**Proteins of adult Drosophila melanogaster heads from control and paraquat-fed flies (rows 1–184 of 6274)**

Adult wild-type fruit flies were fed either control food or food containing 5 mM paraquat for seven days after eclosion, and their heads were then separated from the bodies for analysis. Paraquat is a herbicide that produces reactive oxygen species through redox cycling and has been associated with Parkinson's disease risk. Both diet groups are combined here. A fly head contains the brain together with compound eyes, cuticle, head muscles and fat body.

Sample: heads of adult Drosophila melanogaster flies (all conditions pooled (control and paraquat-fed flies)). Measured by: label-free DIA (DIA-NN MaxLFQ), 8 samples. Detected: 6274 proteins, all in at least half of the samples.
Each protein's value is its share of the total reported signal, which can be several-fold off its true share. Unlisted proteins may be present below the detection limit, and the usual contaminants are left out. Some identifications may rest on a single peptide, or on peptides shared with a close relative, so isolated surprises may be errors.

| Rank | Gene | Accession | Protein | Amount (%) |
| --- | --- | --- | --- | --- |
| 1 | Act57B | P53501 | Actin-57B | 3.1 |
| 2 | Adh | P00334 | Alcohol dehydrogenase | 1.7 |
| 3 | sesB | Q26365 | ADP,ATP carrier protein | 1.5 |
| 4 | retinin | Q9VV36 | Retinin | 1.3 |
| 5 | Crys | Q9VKE2 | Crystallin, isoform A | 0.97 |
| 6 | Atpalpha | P13607 | Sodium/potassium-transporting ATPase subunit alpha | 0.94 |
| 7 | blw | P35381 | ATP synthase subunit alpha, mitochondrial | 0.94 |
| 8 | His2B | P02283 | Histone H2B | 0.87 |
| 9 | His2Av | P08985 | Histone H2A.v | 0.84 |
| 10 | Pdh | Q9VV42 | Fat body protein 2 | 0.83 |
| 11 | porin | Q94920 | Voltage-dependent anion-selective channel | 0.83 |
| 12 | ATPsynbeta | Q05825 | ATP synthase subunit beta, mitochondrial | 0.82 |
| 13 | Argk1 | P48610 | Arginine kinase 1 | 0.81 |
| 14 | Act42A | P02572 | Actin-42A | 0.7 |
| 15 | Arr2 | P19107 | Phosrestin-1 | 0.7 |
| 16 | His4 | P84040 | Histone H4 | 0.65 |
| 17 | SERCA | P22700 | Calcium-transporting ATPase sarcoplasmic/endoplasmic reticulum type | 0.64 |
| 18 | nrv3 | M9PDX8 | Nervana 3, isoform E | 0.59 |
| 19 | Gapdh2 | P07487 | Glyceraldehyde-3-phosphate dehydrogenase 2 | 0.54 |
| 20 | Mhc | P05661 | Myosin heavy chain, muscle | 0.54 |
| 21 | fabp | Q8INK3 | Fatty acid binding protein, isoform C | 0.53 |
| 22 | alphaTub85E | P06604 | Tubulin alpha-2 chain | 0.51 |
| 23 | eEF1alpha1 | P08736 | Elongation factor 1-alpha 1 | 0.51 |
| 24 | Cpr72Ec | Q9VV46 | Cuticular protein 72Ec | 0.5 |
| 25 | Mlc2 | P18432 | Myosin regulatory light chain 2 | 0.46 |
| 26 | Gs2 | P20478 | Glutamine synthetase 2 cytoplasmic | 0.46 |
| 27 | Ald1 | P07764 | Fructose-bisphosphate aldolase | 0.46 |
| 28 | Cyt-c-p | P84029 | Cytochrome c-2 | 0.44 |
| 29 | nrv2 | Q24048 | Sodium/potassium-transporting ATPase subunit beta-2 | 0.42 |
| 30 | Gbeta76C | P29829 | Guanine nucleotide-binding protein subunit beta-2 | 0.41 |
| 31 | ATPsynF | Q9W141 | Putative ATP synthase subunit f, mitochondrial | 0.4 |
| 32 | Gapdh1 | P07486 | Glyceraldehyde-3-phosphate dehydrogenase 1 | 0.39 |
| 33 | Cs1 | Q9W401 | Probable citrate synthase, mitochondrial | 0.39 |
| 34 | EbpIII | Q9W1C9 | Ejaculatory bulb-specific protein 3 | 0.38 |
| 35 | Eno | P15007 | Enolase | 0.35 |
| 36 | Aldh | Q9VLC5 | Aldehyde dehydrogenase | 0.35 |
| 37 | ninaC | P10676 | Neither inactivation nor afterpotential protein C | 0.34 |
| 38 | Fas1 | P10674 | Fasciclin-1 | 0.33 |
| 39 | His3 | P02299 | Histone H3 | 0.33 |
| 40 | mt:CoII | P00408 | Cytochrome c oxidase subunit 2 | 0.32 |
| 41 | Fkbp12 | P48375 | Peptidyl-prolyl cis-trans isomerase Fkbp12 | 0.32 |
| 42 | ATPsyngamma | O01666 | ATP synthase subunit gamma, mitochondrial | 0.31 |
| 43 | Act79B | P02574 | Actin, larval muscle | 0.31 |
| 44 | Mpcp2 | Q0E8E8 | Phosphate carrier protein, mitochondrial | 0.31 |
| 45 | betaTub56D | Q24560 | Tubulin beta-1 chain | 0.3 |
| 46 | Glyp | Q9XTL9 | Glycogen phosphorylase | 0.3 |
| 47 | anon-WO0153538.36 | Q9VAC1 | Acetyl-CoA deacylase | 0.3 |
| 48 | Mf | Q9VFC7 | Mf5 protein | 0.3 |
| 49 | COX5B | Q9VMB9 | Cytochrome c oxidase subunit 5B, isoform A | 0.3 |
| 50 | mAcon1 | Q9VIE8 | Aconitate hydratase, mitochondrial | 0.3 |
| 51 | Mdh2 | Q9VEB1 | Malate dehydrogenase | 0.29 |
| 52 | 14-3-3zeta | P29310 | 14-3-3 protein zeta | 0.28 |
| 53 | 14-3-3epsilon | P92177 | 14-3-3 protein epsilon | 0.28 |
| 54 | Scsalpha1 | Q94522 | Succinate--CoA ligase [ADP/GDP-forming] subunit alpha, mitochondrial | 0.28 |
| 55 | UQCR-Q | Q9VVH5 | Complex III subunit 8 | 0.28 |
| 56 | Tm1 | P49455 | Tropomyosin-1, isoforms 33/34 | 0.27 |
| 57 | Pyk | O62619 | Pyruvate kinase | 0.27 |
| 58 | chp | P12024 | Chaoptin | 0.27 |
| 59 | Mlp60A | P53777 | Muscle LIM protein 1 | 0.27 |
| 60 | ATPsyndelta | Q9W2X6 | ATP synthase, delta subunit, isoform A | 0.27 |
| 61 | up | P19351 | Troponin T, skeletal muscle | 0.26 |
| 62 | Galphao | P16378 | G protein alpha o subunit | 0.25 |
| 63 | ATPsynD | Q24251 | ATP synthase subunit d, mitochondrial | 0.25 |
| 64 | UQCR-C1 | Q9VFF0 | Mitochondrial-processing peptidase subunit beta | 0.24 |
| 65 | ATPsynB | Q94516 | ATP synthase subunit b, mitochondrial | 0.24 |
| 66 | Idh3a | Q9VWH4 | Probable isocitrate dehydrogenase [NAD] subunit alpha, mitochondrial | 0.24 |
| 67 | His1:CG33801 | Q4ABE3 | Histone H1 | 0.23 |
| 68 | alphaTub84B/alphaTub84D | P06603 | Tubulin alpha-1 chain | 0.23 |
| 69 | Hsc70-4 | P11147 | Heat shock 70 kDa protein cognate 4 | 0.23 |
| 70 | P5CDh1 | Q9VNX4 | Multifunctional fusion protein | 0.22 |
| 71 | Prm | P35415 | Paramyosin, long form | 0.22 |
| 72 | COX4 | Q9VIQ8 | Cytochrome c oxidase subunit 4 | 0.21 |
| 73 | apolpp | Q9V496 | Apolipophorins | 0.21 |
| 74 | wupA | P36188 | Troponin I | 0.21 |
| 75 | Gpdh1 | P13706 | Glycerol-3-phosphate dehydrogenase [NAD(+)], cytoplasmic | 0.21 |
| 76 | alpha-KGDHC | Q9VGQ1 | Dihydrolipoyllysine-residue succinyltransferase component of 2-oxoglutarate dehydrogenase complex, mitochondrial | 0.2 |
| 77 | Mdh1 | Q9VKX2 | Malate dehydrogenase | 0.2 |
| 78 | awd | P08879 | Nucleoside diphosphate kinase | 0.2 |
| 79 | Arr1 | P15372 | Phosrestin-2 | 0.2 |
| 80 | ATPsynO | Q24439 | ATP synthase subunit O, mitochondrial | 0.2 |
| 81 | Mcad | Q9VSA3 | Medium-chain specific acyl-CoA dehydrogenase, mitochondrial | 0.2 |
| 82 | muc | Q9VM14 | Dihydrolipoyllysine-residue acetyltransferase | 0.2 |
| 83 | Prx2 | Q9V3P0 | Peroxiredoxin 2 | 0.2 |
| 84 | scu | O18404 | 3-hydroxyacyl-CoA dehydrogenase type-2 | 0.2 |
| 85 | Vha26 | P54611 | V-type proton ATPase subunit E | 0.2 |
| 86 | UQCR-C2 | Q9VV75 | AT02348p | 0.2 |
| 87 | Pgk | Q01604 | Phosphoglycerate kinase | 0.19 |
| 88 | Fer2LCH | A0A0B4KHF0 | Ferritin | 0.19 |
| 89 | Cyt-c1 | Q9VRL0 | Cytochrome c1, isoform A | 0.19 |
| 90 | Obp44a | Q7K084 | Odorant-binding protein 44a, isoform A | 0.19 |
| 91 | Gdh | P54385 | Glutamate dehydrogenase, mitochondrial | 0.19 |
| 92 | Tm2 | P09491 | Tropomyosin-2 | 0.19 |
| 93 | Galphaq | P23625 | G protein alpha q subunit | 0.19 |
| 94 | E3 | Q9VVL7 | Dihydrolipoyl dehydrogenase | 0.19 |
| 95 | GM130 | Q9W289 | Golgi matrix protein 130 kD | 0.19 |
| 96 | RpS27A | P15357 | Ubiquitin-ribosomal protein eS31 fusion protein | 0.18 |
| 97 | Prx5 | Q960M4 | Peroxiredoxin-5 | 0.18 |
| 98 | Gbeta13F | P26308 | Guanine nucleotide-binding protein subunit beta-1 | 0.18 |
| 99 | Sap47 | Q960T2 | Synapse-associated protein of 47 kDa | 0.18 |
| 100 | GstD1 | P20432 | Glutathione S-transferase D1 | 0.18 |
| 101 | Abl | P00522 | Tyrosine-protein kinase Abl | 0.18 |
| 102 | Rtnl1 | E1JHT6 | Reticulon-like protein | 0.18 |
| 103 | RpS3A | P55830 | Small ribosomal subunit protein eS1 | 0.18 |
| 104 | Idh | B7Z0E0 | Isocitrate dehydrogenase | 0.17 |
| 105 | RFeSP | Q9VQ29 | Cytochrome b-c1 complex subunit Rieske, mitochondrial | 0.17 |
| 106 | SdhA | Q94523 | Succinate dehydrogenase [ubiquinone] flavoprotein subunit, mitochondrial | 0.17 |
| 107 | P5CS | Q9VNW6 | Delta-1-pyrroline-5-carboxylate synthase | 0.17 |
| 108 | cype | Q9VMS1 | Cyclope, isoform A | 0.17 |
| 109 | Gat | Q9V4E7 | Transporter | 0.17 |
| 110 | ScsbetaA | Q95U38 | Succinate--CoA ligase | 0.17 |
| 111 | Gad1 | P20228 | Glutamate decarboxylase | 0.16 |
| 112 | shi | P27619 | Dynamin | 0.16 |
| 113 | PHGPx | Q8IRD3 | Glutathione peroxidase | 0.16 |
| 114 | Pglym78 | Q9VAN7 | Phosphoglycerate mutase | 0.16 |
| 115 | Nc73EF | A8JNU6 | Oxoglutarate dehydrogenase (succinyl-transferring) | 0.16 |
| 116 | FASN1 | B7Z001 | 3-oxoacyl-[acyl-carrier-protein] reductase | 0.16 |
| 117 | Hsc70-3 | P29844 | Endoplasmic reticulum chaperone BiP | 0.15 |
| 118 | rush | O76902 | Pleckstrin homology domain-containing family F member 1 homolog | 0.15 |
| 119 | cg7461 | A1ZBJ2 | Very long-chain specific acyl-CoA dehydrogenase, mitochondrial | 0.15 |
| 120 | PCB | Q0E9E2 | Pyruvate carboxylase | 0.15 |
| 121 | Vha55 | P31409 | V-type proton ATPase subunit B | 0.15 |
| 122 | ninaE | P06002 | Opsin Rh1 | 0.15 |
| 123 | inaD | Q24008 | Inactivation-no-after-potential D protein | 0.15 |
| 124 | Cyp1 | P25007 | Peptidyl-prolyl cis-trans isomerase | 0.14 |
| 125 | Acaa | Q9VL70 | HL08109p | 0.14 |
| 126 | ND-18 | Q9VWI0 | NADH dehydrogenase [ubiquinone] iron-sulfur protein 4, mitochondrial | 0.14 |
| 127 | slgA | Q04499 | Proline dehydrogenase 1, mitochondrial | 0.14 |
| 128 | Alat | Q9VYD9 | alanine transaminase | 0.14 |
| 129 | Ar1 | M9PF61 | Aldo-keto reductase 1B | 0.14 |
| 130 | roh | Q0E8X7 | Reduction of Rh1, isoform A | 0.14 |
| 131 | Gabat | Q9VW68 | (S)-3-amino-2-methylpropionate transaminase | 0.14 |
| 132 | Zasp66 | Q8IQB4 | Z band alternatively spliced PDZ-motif protein 66, isoform E | 0.14 |
| 133 | Gs1 | P20477 | Glutamine synthetase 1, mitochondrial | 0.13 |
| 134 | Mpcp1 | Q7JUS9 | Phosphate carrier protein, mitochondrial | 0.13 |
| 135 | Pgi | P52029 | Glucose-6-phosphate isomerase | 0.13 |
| 136 | Rack1 | O18640 | Small ribosomal subunit protein RACK1 | 0.13 |
| 137 | wal | Q7KN94 | Electron transfer flavoprotein subunit alpha | 0.13 |
| 138 | RpL21 | Q9V9M7 | 60S ribosomal protein L21 | 0.13 |
| 139 | Eaat1 | A0A6H2EJK0 | Amino acid transporter | 0.13 |
| 140 | alpha-Spec | P13395 | Spectrin alpha chain | 0.13 |
| 141 | inaC | P13677 | Protein kinase C, eye isozyme | 0.13 |
| 142 | Vha68-1 | P48602 | V-type proton ATPase catalytic subunit A isoform 1 | 0.12 |
| 143 | ND-MLRQ | Q8SYJ2 | GEO09626p1 | 0.12 |
| 144 | Phgdh | Q9VKI8 | GH03305p | 0.12 |
| 145 | Pdha | Q7KVX1 | Pyruvate dehydrogenase E1 component subunit alpha | 0.12 |
| 146 | Actn | P18091 | Alpha-actinin, sarcomeric | 0.12 |
| 147 | norpA | P13217 | 1-phosphatidylinositol 4,5-bisphosphate phosphodiesterase | 0.12 |
| 148 | tsr | P45594 | Cofilin/actin-depolymerizing factor homolog | 0.12 |
| 149 | Idh3b | Q9VD58 | Isocitric dehydrogenase subunit beta | 0.12 |
| 150 | rtp | Q9VN91 | MORN repeat-containing protein 4 homolog | 0.12 |
| 151 | Mtpalpha | Q9V397 | Enoyl-CoA hydratase | 0.12 |
| 152 | Dmel\CG7409 | Q9VSA9 | CG7409 | 0.12 |
| 153 | Got2 | Q8IPY3 | Aspartate aminotransferase | 0.12 |
| 154 | Idh3g | Q8MT18 | Isocitrate dehydrogenase (NAD(+)) 3 non-catalytic subunit gamma, isoform A | 0.12 |
| 155 | eEF2 | P13060 | Eukaryotic translation elongation factor 2 | 0.12 |
| 156 | Rop | Q07327 | Protein ROP | 0.12 |
| 157 | ox | Q9XY35 | Cytochrome b-c1 complex subunit 9 | 0.12 |
| 158 | His2A | P84051 | Histone H2A | 0.12 |
| 159 | RpS20 | P55828 | Small ribosomal subunit protein uS10 | 0.11 |
| 160 | Fum1 | Q9W3X6 | Fumarate hydratase | 0.11 |
| 161 | kcc | A0A0B4LGD3 | Kazachoc, isoform G | 0.11 |
| 162 | Hsp83 | P02828 | Heat shock protein 83 | 0.11 |
| 163 | Men | Q9VG31 | Malic enzyme | 0.11 |
| 164 | levy | Q9W1N3 | Levy, isoform A | 0.11 |
| 165 | igl | Q7JPS2 | Igloo, isoform A | 0.11 |
| 166 | Tkt | Q9VHN7 | transketolase | 0.11 |
| 167 | CR31846 | M9MRJ1 | Uncharacterized protein, isoform F | 0.11 |
| 168 | ATPsynG | Q9VKM3 | ATP synthase subunit | 0.11 |
| 169 | ETFB | Q0KHZ6 | Electron transfer flavoprotein subunit beta | 0.11 |
| 170 | Gdi | Q9VLB7 | Rab GDP dissociation inhibitor | 0.11 |
| 171 | His1 | P02255 | Histone H1 | 0.11 |
| 172 | ND-51 | Q9VMI3 | NADH dehydrogenase [ubiquinone] flavoprotein 1, mitochondrial | 0.11 |
| 173 | Cds | P56079 | Phosphatidate cytidylyltransferase, photoreceptor-specific | 0.11 |
| 174 | TM4SF | A0A0B4KFZ4 | Tetraspanin | 0.11 |
| 175 | Trxr1 | P91938 | Thioredoxin reductase 1, mitochondrial | 0.11 |
| 176 | wdb | A0A6F7R657 | Widerborst, isoform H | 0.1 |
| 177 | SdhB | P21914 | Succinate dehydrogenase [ubiquinone] iron-sulfur subunit, mitochondrial | 0.1 |
| 178 | comt | P46461 | Vesicle-fusing ATPase 1 | 0.1 |
| 179 | CG45076 | C0HK92 | Uncharacterized protein CG45076 | 0.1 |
| 180 | GH07925p | Q9VVU1 | Short/branched chain specific acyl-CoA dehydrogenase, mitochondrial | 0.1 |
| 181 | bnb | P29746 | Protein bangles and beads | 0.1 |
| 182 | Got1 | A1ZAA5 | Aspartate transaminase | 0.1 |
| 183 | Inx2 | Q9V427 | Innexin inx2 | 0.1 |
| 184 | RpS25 | P48588 | Small ribosomal subunit protein eS25 | 0.099 |

Besides actin, alcohol dehydrogenase and mitochondrial proteins, the top of the list carries many compound-eye proteins: retinin and crystallin from the lens, and the phototransduction proteins arrestin 2 (Phosrestin-1) and NinaC. Neural membrane proteins such as the Na+/K+-ATPase alpha subunit and Nervana subunits are also prominent, while the eye, cuticle and head muscles dilute the brain-specific signal.